Pseudomonas putida PP_0183 Glutathione S-transferase family protein

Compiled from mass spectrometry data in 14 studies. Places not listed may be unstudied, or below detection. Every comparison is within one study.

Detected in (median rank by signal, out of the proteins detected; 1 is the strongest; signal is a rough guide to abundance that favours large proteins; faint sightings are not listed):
cultured cells	#810 of 2000 (14 studies, middle half 720 to 1000)

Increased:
engineered Pseudomonas putida KT2440 strain 2162 cells; gacA deletion vs parent strain: 1.6-fold (n=4)
Pseudomonas putida KT2440 isoprenol-producing CRISPRi strains; CRISPRi of PP_0812, PP_0815 vs control strain: 2.1-fold (n=3)
Pseudomonas putida KT2440 CRISPRi strains engineered for isoprenol production; CRISPRi PP_0368+PP_0437 vs control strain: 1.6-fold (n=3)
Pseudomonas putida KT2440 CRISPRi strains engineered for isoprenol production; CRISPRi PP_0368+PP_0751+PP_4189 vs control strain: 1.6-fold (n=3)
Pseudomonas putida KT2440 cells; 50 uM PQQ vs DMSO, start-phase culture: 1.5-fold (n=4)

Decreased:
Pseudomonas putida KT2440 strain HGL0638 cultured in M9 glucose medium; isoprenol vs no isoprenol: 2-fold (n=3)
Pseudomonas putida KT2440 wild-type cells carrying plasmid pTE518; 2 g/L isoprenol vs glucose: 1.5-fold (n=2)
genome-reduced Pseudomonas putida KT2440 SEM1.4 cells grown on acetate minimal medium; acetate-evolved clone vs parental strain, both grown in 100 mM acetate: 3.8-fold (n=4)
genome-reduced Pseudomonas putida KT2440 SEM1.4 cells grown on acetate minimal medium; gacA E197K and fabB L77P double mutant vs parental strain, both grown in 100 mM acetate: 3.4-fold (n=4)